# Arabidopsis thaliana TUBG1, Tubulin gamma-1 chain

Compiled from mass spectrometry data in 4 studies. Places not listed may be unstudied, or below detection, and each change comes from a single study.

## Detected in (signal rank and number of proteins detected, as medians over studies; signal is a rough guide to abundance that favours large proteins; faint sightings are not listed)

whole plant: rank 3200 of 7700 (2 studies, 2700 to 3800)
leaf: rank 2700 of 4300 (1 study)

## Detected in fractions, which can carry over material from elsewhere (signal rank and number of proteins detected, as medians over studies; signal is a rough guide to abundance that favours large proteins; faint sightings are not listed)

cell suspension culture, soluble fraction: rank 1600 of 6000 (1 study)

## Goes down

carbon starvation vs control with carbon, in atg5 knockout [Arabidopsis thaliana plants]: 3.6x (n=4)